# Arabidopsis thaliana PFD3, Prefoldin subunit 3

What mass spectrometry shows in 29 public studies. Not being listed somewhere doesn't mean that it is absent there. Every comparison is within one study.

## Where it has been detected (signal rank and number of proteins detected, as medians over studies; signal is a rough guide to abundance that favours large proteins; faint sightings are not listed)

seed — #2900 of 7800 (1 study)
seedling — #2400 of 5000 (8 studies, middle half 2300 to 2900)
leaf — #2000 of 3200 (5 studies, 1000 to 2700)
cultured cells — #2500 of 4700 (2 studies, 1300 to 3700)
shoot — #2400 of 4400 (3 studies, 890 to 4300)
whole plant — #2700 of 4900 (3 studies, 2400 to 2800)
root — #4600 of 6600 (5 studies, 1600 to 4700)

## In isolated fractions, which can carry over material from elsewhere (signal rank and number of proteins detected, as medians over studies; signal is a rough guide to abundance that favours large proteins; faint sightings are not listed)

cell suspension culture, soluble fraction — #800 of 6000 (1 study)

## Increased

phosphate vs phosphate-starved [Arabidopsis thaliana suspension cell cultures]: 2.4-fold (n=4)
Cvi-0 vs Col-0, imbibed seeds, monosomal fraction [seeds of Arabidopsis thaliana accession Cvi-0 vs seeds of Arabidopsis thaliana accession Col-0]: 2.8-fold (n=3)
150 mM NaCl for 2 days vs untreated, in Col-0 [seedlings of Arabidopsis thaliana Col-0]: 1.6-fold (n=3)
carbon starvation vs control with carbon, in atg8 nine-gene mutant [Arabidopsis thaliana plants]: 1.5-fold (n=4)

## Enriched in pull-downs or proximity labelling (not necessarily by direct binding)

MKK2-TurboID pull-down vs TurboID alone [streptavidin-enriched biotinylated proteins from aerial parts of estradiol-induced transgenic Arabidopsis thaliana plants]: quantified only in MKK2-TurboID (n=3)